# ydcP, Peptidase in Pseudomonas putida

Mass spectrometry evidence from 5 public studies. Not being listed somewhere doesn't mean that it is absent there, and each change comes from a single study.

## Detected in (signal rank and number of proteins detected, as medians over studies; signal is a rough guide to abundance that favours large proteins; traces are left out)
cultured cells [#1300 of 2600 (5 studies, 660 to 1500)]

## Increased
50 uM PQQ vs DMSO, start-phase culture — Pseudomonas putida KT2440 cells — 1.5× (n=4)

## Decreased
p-coumarate added to D-alanine and L-malate vs D-alanine and L-malate alone — engineered Pseudomonas putida KT2440 strain grown in M9 minimal medium — 1.9× (n=3)
isoprenol vs no isoprenol — Pseudomonas putida KT2440 strain HGL0496 cultured in M9 glucose medium — 2× (n=3)
30 mM NaF vs no NaF in PP_3125 deletion — Pseudomonas putida KT2440 cells in early exponential growth — 1.8× (n=3)

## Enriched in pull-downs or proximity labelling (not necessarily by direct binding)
PQQ2 probe vs native PQQ — Pseudomonas putida KT2440 cells labeled in situ and enriched on streptavidin — 3.3× (n=4)
PQQ4 probe vs native PQQ — Pseudomonas putida KT2440 cells labeled in situ and enriched on streptavidin — 2.9× (n=4)